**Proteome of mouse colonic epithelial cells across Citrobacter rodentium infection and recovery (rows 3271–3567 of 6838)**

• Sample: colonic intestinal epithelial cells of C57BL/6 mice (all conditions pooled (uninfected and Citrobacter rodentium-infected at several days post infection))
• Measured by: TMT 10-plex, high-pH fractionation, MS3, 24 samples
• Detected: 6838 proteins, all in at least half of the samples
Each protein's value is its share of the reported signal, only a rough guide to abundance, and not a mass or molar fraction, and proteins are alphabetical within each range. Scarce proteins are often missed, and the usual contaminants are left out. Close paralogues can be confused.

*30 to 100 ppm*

• Aars2
• Abca3
• Abcb10
• Abcb6
• Abcg2
• Abhd2
• Abraxas2
• Adpgk
• Alg2
• Amdhd2
• Ampd3
• Anapc1
• Ankib1
• Ankrd28
• Anxa13
• Ap1m1
• Ap1s1
• Ap3s1
• Apc
• Arfip2
• Arhgap35
• Arhgdib
• Arih2
• Armc6
• Arrb1
• Atp1b3
• Atpaf2
• Aup1
• B3glct
• B3GNT2
• Babam1
• Bag5
• Bccip
• Bckdhb
• Bckdk
• Brd7
• Brox
• Camk1d
• Carm1
• Casp6
• Cbl
• Ccdc134
• Cdc42ep4
• Cetn2
• Chchd4
• Chmp2b
• Chmp4c
• Chordc1
• Chtop
• Clasp2
• Clca3a1
• Clec2d
• Cnn2
• Cnn3
• Cog8
• Commd6
• Commd7
• Cops6
• Coq8b
• Cox17
• Crebbp
• Csnk1d
• Cst3
• Ctbp2
• Ctdp1
• Ctps1
• Cul2
• Cul4a
• Cuta
• Cwc22
• Cyp2d10
• Dad1
• Dcn
• Dctn3
• Dda1
• Ddr1
• Ddrgk1
• Ddt
• Des
• Dip2a
• Dlgap4
• Dnajc5
• Eif2d
• Eif4enif1
• Elovl1
• Elovl7
• Enpep
• Ercc2
• Exosc7
• Fa2h
• Fam83f
• Fam98a
• Fdft1
• Fgfbp1
• Fgfr1op2
• Flot1
• Fnbp4
• Gabpa
• Gal3st2
• Git1
• Glce
• Gmeb2
• Gnai3
• Gpaa1
• Gramd4
• Grtp1
• Gsta3
• Gtf2e2
• Gtf3c5
• Guk1
• Hsd17b7
• Hspa12a
• Insr
• Ints7
• Itpr2
• Kctd12
• Kiaa0513
• Kiaa1671
• Klf3
• Klf5
• Lamc2
• Lrrc57
• Lsm14a
• Lsm2
• Luc7l
• Lyrm4
• Maip1
• Man2b2
• Mapkapk3
• Mcmbp
• Mecom
• Med10
• Med4
• Met
• Mgat4b
• Mib1
• Mical2
• Mre11
• Mrpl24
• Mrpl28
• Mrpl57
• Mrps2
• Mrps28
• Mta1
• Mtmr6
• Mtmr9
• Mtres1
• Mul1
• Mvk
• Naa35
• Nars2
• Nck1
• Ncoa6
• Nelfa
• Nfrkb
• Nme3
• Nol4l
• Nol9
• Nop14
• Nsd1
• Nsd3
• Nt5e
• Nubp1
• Nubpl
• Nup37
• Nup43
• Osgep
• P33monox
• Papola
• Pard3
• Pard3b
• Pdcd10
• Pdxk
• Pex5
• Pfdn1
• Phactr4
• Phyh
• Plet1
• Plp2
• Pnisr
• Pnkp
• Pnpo
• Pofut1
• Polr2j
• Ppan
• Ppp1r13b
• Ppp2r5e
• Prcp
• Prps2
• Psen1
• Psmb9
• Ptp4a1
• Ptp4a2
• Ptprg
• Ptrhd1
• Pum1
• Pum3
• Pwp2
• Pycr1
• Rab43
• Rabac1
• Rabgap1l
• Rap2c
• Rbm3
• Rbm7
• Rgs3
• Rhof
• Rictor
• Rnf14
• Rpl36
• Rrp1b
• Rsrc1
• Rsrc2
• Rtn3
• Rufy3
• S100g
• Sar1b
• Sarg
• Sash1
• Scly
• Sco2
• Sdc4
• Sec11c
• Selenom
• Setd2
• Sfswap
• Sh3bgrl3
• Sh3gl1
• Sh3gl2
• Shc1
• Siae
• Sirt5
• Slc25a15
• Slc25a40
• Slc25a46
• Slc34a2
• Slc35a3
• Slc5a3
• Slc67a1
• Slpi
• Smarcb1
• Snx13
• Snx27
• Sowahc
• Sp100
• Spast
• Stambp
• Stard4
• Stat6
• Stk39
• Strn4
• Stx6
• Sumo1
• Sumo2
• Sytl1
• Tbc1d13
• Tbc1d22a
• Tcf25
• Thumpd3
• Timm23
• Timmdc1
• Tmc4
• Tmem230
• Tmem30b
• Tmem63b
• Tmem9b
• Tmprss2
• Triap1
• Trio
• Trip4
• Trmu
• Tsnax
• Ttc4
• Txndc11
• Uba52
• Ube2f
• Ubl4a
• Ubqln2
• Uqcc1
• Uqcc3
• Usp53
• Utp15
• Utp4
• Vdr
• Vkorc1l1
• Vps25
• Vsig10
• Vta1
• Wdr43
• Wls
• Wnk1
• Yars2
• Ythdc1
• Zc3hc1
• Zfyve1
• Znf800
• Znf830